Title: AIF1L (Allograft inflammatory factor 1-like) in Homo sapiens (entries 1 to 163 of 326)

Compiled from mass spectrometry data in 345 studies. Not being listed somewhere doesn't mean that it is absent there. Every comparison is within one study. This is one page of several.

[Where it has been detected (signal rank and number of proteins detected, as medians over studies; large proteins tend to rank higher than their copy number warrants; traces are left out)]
* KURAMOCHI cells — no. 810 of 5100 (1 study)
* telencephalic organoids — no. 890 of 5900 (1 study)
* U251 cells — no. 930 of 5400 (3 studies, 330 to 1500)
* neural progenitor cells — no. 1100 of 7300 (3 studies, 720 to 1400)
* iPSC-derived cardiomyocyte differentiation culture — no. 920 of 4400 (1 study)
* buccal epithelial cells — no. 310 of 440 (1 study)
* glomerulus — no. 630 of 1800 (5 studies, 510 to 790)
* BeWo b30 cells — no. 940 of 4000 (1 study)
* MCF7 and T47D cells — no. 1300 of 7400 (1 study)
* proximal tubular epithelial cells — no. 1300 of 6400 (1 study)
* embryoid bodies — no. 1400 of 7200 (1 study)
* double-positive cells — no. 1400 of 5800 (1 study)
* BT-474 cells — no. 1400 of 6100 (3 studies, 1000 to 5000)
* substantia nigra — no. 1300 of 5200 (1 study)
* induced pluripotent stem cells — no. 1600 of 7700 (15 studies, middle half 1100 to 2300)
* HK-2 cells (Homo sapiens with Severe acute respiratory syndrome coronavirus 2) — no. 1300 of 4300 (1 study)
* kidney tubulointerstitium — no. 1600 of 6800 (1 study)
* coronary artery — no. 590 of 880 (1 study)
* HEK293 Flp-In cells — no. 1900 of 8400 (1 study)
* GSC456 glioblastoma stem cells — no. 1800 of 7000 (1 study)
* Hs 766T cells — no. 1100 of 2400 (2 studies, 680 to 1400)
* iPSC-derived neuronal cells — no. 1900 of 7600 (1 study)
* esophagus — no. 1500 of 4700 (2 studies, 1100 to 1900)
* femoral artery — no. 1300 of 3600 (1 study)
* neural stem cell spheroids — no. 1100 of 2600 (1 study)
* kidney — no. 1200 of 3000 (5 studies, 790 to 1900)
* glomeruli — no. 900 of 1600 (3 studies, 420 to 930)
* frontal lobe — no. 1300 of 3000 (1 study)
* prostate cancer cells — no. 2300 of 9600 (1 study)
* kidney cortex — no. 1700 of 4600 (2 studies, 1500 to 1900)
* RCC4 cells — no. 2000 of 6300 (1 study)
* 2-cell embryo — no. 2000 of 6100 (1 study)
* differentiated neural progenitor cells — no. 2000 of 5900 (1 study)
* embryonic stem cells — no. 2200 of 7200 (5 studies, 910 to 2600)
* kidney organoids — no. 1600 of 3800 (2 studies, 1300 to 1900)
* Flp-In 293 cells — no. 2300 of 7700 (1 study)
* DAOY cells — no. 2200 of 7000 (1 study)
* stem cell-derived islets — no. 1800 of 4700 (1 study)
* thyroid — no. 1300 of 2200 (1 study)
* ChiPS4 cells — no. 1700 of 3900 (1 study)
* cerebral organoids — no. 2100 of 6100 (4 studies, 1600 to 3900)
* high-grade glioma — no. 1900 of 4600 (1 study)
* melanoma — no. 2400 of 7300 (1 study)
* MDA-MB-468 cells — no. 2200 of 6200 (4 studies, 1400 to 3300)
* NIH:OVCAR-3 cells — no. 2000 of 4900 (1 study)
* trophectoderm-like cells — no. 2700 of 8600 (1 study)
* SW480 cells — no. 2400 of 6900 (7 studies, 1700 to 2800)
* neurons — no. 2200 of 5800 (1 study)
* amniotic fluid cells — no. 1500 of 2700 (1 study)
* PL45 cells — no. 1500 of 2500 (1 study)
* urine — no. 1500 of 2400 (2 studies, 1400 to 1500)
* luminal progenitor cells — no. 2300 of 5800 (1 study)
* iPSC-derived cardiomyocytes — no. 2400 of 6100 (4 studies, 1600 to 3500)
* hippocampus — no. 2000 of 4100 (1 study)
* BT-20 cells — no. 2400 of 6000 (2 studies, 1500 to 3300)
* OVSAHO cells — no. 2200 of 5000 (1 study)
* HMC3 cells — no. 2800 of 8100 (2 studies, 2300 to 3300)
* SW48 cells — no. 1800 of 3400 (1 study)
* OVCAR-8 cells — no. 2600 of 6600 (1 study)
* meninges — no. 1600 of 2400 (1 study)
* T47D cells — no. 2400 of 5700 (4 studies, 1400 to 3700)
* LNCaP cells — no. 2600 of 6600 (3 studies, 2600 to 2900)
* neural stem cells — no. 3000 of 8400 (2 studies, 1900 to 4000)
* EBC-1 cells — no. 2700 of 7100 (1 study)
* RKO cells — no. 2800 of 7000 (5 studies, 1400 to 5000)
* MCF-7 cells — no. 2500 of 5900 (23 studies, middle half 1700 to 3000)
* naive pluripotent stem cells — no. 2200 of 4300 (1 study)
* HEK293T cells — no. 2800 of 7300 (12 studies, middle half 2200 to 3700)
* HCC1937 cells — no. 2100 of 4100 (1 study)
* uterine fluid — no. 1700 of 2400 (1 study)
* kidney tubules — no. 2400 of 5000 (1 study)
* glioblastoma cells — no. 2800 of 6400 (5 studies, 540 to 7000)
* VCaP cells — no. 2800 of 6300 (2 studies)
* diffuse intrinsic pontine glioma cells — no. 2200 of 3800 (1 study)
* NCI-H660 cells — no. 3400 of 9500 (1 study)
* SK-BR-3 cells — no. 2700 of 5700 (2 studies)
* pluripotent stem cells — no. 2700 of 5600 (1 study)
* T-REx-293 cells — no. 3000 of 7100 (2 studies, 2600 to 3500)
* iPSC-derived cardiac cells — no. 3000 of 6800 (1 study)
* NT2-D1 cells — no. 2500 of 4800 (1 study)
* iris — no. 1900 of 2800 (1 study)
* temporal artery — no. 2400 of 4200 (1 study)
* OVCAR-3 cells — no. 3200 of 7300 (3 studies, 920 to 5100)
* white matter — no. 3100 of 6900 (1 study)
* iPSC-derived neurons — no. 3000 of 6300 (2 studies, 1600 to 4400)
* HepG2 cells — no. 3300 of 7700 (9 studies, middle half 2600 to 3800)
* cerebral cortex — no. 2800 of 5500 (2 studies, 2600 to 3000)
* LNCaP AI cells — no. 3200 of 6700 (1 study)
* HEK293 cells — no. 3300 of 7000 (31 studies, middle half 2300 to 4000)
* stem cell-derived cerebral organoids — no. 2900 of 5600 (1 study)
* iPSC-derived astrocytes (Homo sapiens with JC polyomavirus) — no. 3500 of 7600 (1 study)
* ovarian tumor — no. 3600 of 8100 (2 studies, 2900 to 4300)
* LGG275 astrocytoma cells — no. 2900 of 5300 (1 study)
* iPS cells — no. 2500 of 3800 (4 studies, 790 to 5300)
* occipital artery — no. 2600 of 4200 (1 study)
* prefrontal cortex — no. 3700 of 8500 (1 study)
* mobilized peripheral blood CD34+ cells — no. 3700 of 8300 (1 study)
* 293T cells — no. 3500 of 7600 (1 study)
* trophoblast stem cells — no. 2900 of 5200 (2 studies, 2500 to 3400)
* brainstem — no. 2600 of 4000 (1 study)
* HCT116 cells — no. 3200 of 6300 (13 studies, middle half 2700 to 3500)
* colon cancer cells — no. 3200 of 6100 (1 study)
* foreskin fibroblasts — no. 3900 of 9000 (1 study)
* PNT1A cells — no. 3000 of 5300 (1 study)
* premotor cortex — no. 2500 of 3700 (1 study)
* skin organoid epidermis — no. 3500 of 7100 (1 study)
* 293T cells (Homo sapiens with Severe acute respiratory syndrome coronavirus 2) — no. 3600 of 7600 (1 study)
* MEL202 R625G-DEG cells — no. 3700 of 7900 (1 study)
* CaOV3 cells — no. 3000 of 5000 (1 study)
* aortic endothelial cells — no. 3300 of 6100 (2 studies, 1100 to 5500)
* low-grade serous ovarian carcinoma cell lines — no. 3200 of 5500 (1 study)
* iPSC-derived midbrain progenitor cells — no. 3500 of 6700 (1 study)
* breast tumor — no. 3500 of 6700 (1 study)
* 22Rv1 cells — no. 3500 of 6700 (3 studies, 2900 to 3900)
* MDA-MB-415 cells — no. 2800 of 4000 (1 study)
* MDA-MB-231 cells — no. 3200 of 5300 (4 studies, 1600 to 6200)
* MDA-MB-231-LM2 cells — no. 3300 of 5600 (1 study)
* Merkel cell carcinoma xenograft tumor (Homo sapiens with Mus musculus) — no. 4500 of 11000 (1 study)
* thyroid gland — no. 2800 of 4000 (1 study)
* Caco-2 cells — no. 3800 of 7400 (1 study)
* Kasumi-1 cells — no. 3100 of 5000 (2 studies, 2300 to 4000)
* NCI-H1568 cells — no. 3700 of 7200 (1 study)
* U2OS cells — no. 3600 of 6700 (6 studies, 2400 to 4800)
* brain — no. 3200 of 5100 (3 studies, 2900 to 4100)
* SW620 cells — no. 3800 of 7200 (2 studies, 3100 to 4500)
* hESC-derived organoids — no. 3800 of 7200 (1 study)
* induced neurons — no. 4000 of 7600 (3 studies, 3500 to 4600)
* HT-29 cells — no. 3900 of 7500 (1 study)
* leukemic stem/progenitor cells — no. 4000 of 7800 (1 study)
* HPAC cells — no. 3600 of 6100 (1 study)
* Jurkat cells — no. 4000 of 7500 (5 studies, 830 to 5700)
* Caco-2 cells (Homo sapiens with Severe acute respiratory syndrome coronavirus 2) — no. 4000 of 7400 (1 study)
* frontal cortex — no. 3400 of 5300 (2 studies, 2400 to 4300)
* PC-3 cells — no. 4400 of 9000 (1 study)
* K562 cells — no. 4100 of 7700 (5 studies, 2400 to 5100)
* endothelial colony forming cells — no. 4300 of 8300 (1 study)
* mammary xenograft tumor (Homo sapiens with Mus musculus) — no. 4300 of 8100 (1 study)
* GP2d cells — no. 3700 of 6200 (1 study)
* colorectal cancer organoids — no. 3800 of 6400 (1 study)
* Calu-3 cells — no. 4100 of 7400 (2 studies)
* breast — no. 4100 of 7300 (1 study)
* myocardium — no. 3700 of 6000 (1 study)
* Calu-3 cells (Homo sapiens with Severe acute respiratory syndrome coronavirus 2) — no. 4200 of 7400 (3 studies, 4100 to 4600)
* T-ALL cells — no. 4200 of 7500 (1 study)
* lung — no. 4500 of 8300 (2 studies, 3800 to 5200)
* SET-2 cells — no. 3800 of 5900 (1 study)
* iPSC-derived neural cells — no. 4500 of 8300 (1 study)
* jejunal enteroids — no. 4000 of 6700 (1 study)
* HUVEC — no. 4600 of 8500 (1 study)
* testis — no. 3800 of 5700 (1 study)
* cancer cell lines — no. 4200 of 7300 (1 study)
* iPSC-derived dopaminergic neurons — no. 4700 of 8800 (1 study)
* COR-L24 cells — no. 4700 of 8500 (1 study)
* Huh7 cells — no. 4500 of 7900 (4 studies, 3400 to 7200)
* KYSE-270 cells — no. 4700 of 8300 (1 study)
* A2780 cells — no. 4500 of 7600 (2 studies, 3700 to 5400)
* HAP1 cells — no. 4400 of 7100 (7 studies, 2500 to 5100)
* head and neck squamous cell carcinoma tumor — no. 5100 of 9200 (1 study)
* synovial membrane — no. 4500 of 7000 (1 study)
* cardiac endothelial cells — no. 4900 of 8400 (1 study)
* SNU-C5 cells — no. 4800 of 8000 (1 study)
* SNU-C5 cells (Homo sapiens with Escherichia coli) — no. 5200 of 9100 (1 study)
* SH-SY5Y cells — no. 4900 of 8000 (2 studies, 4100 to 5600)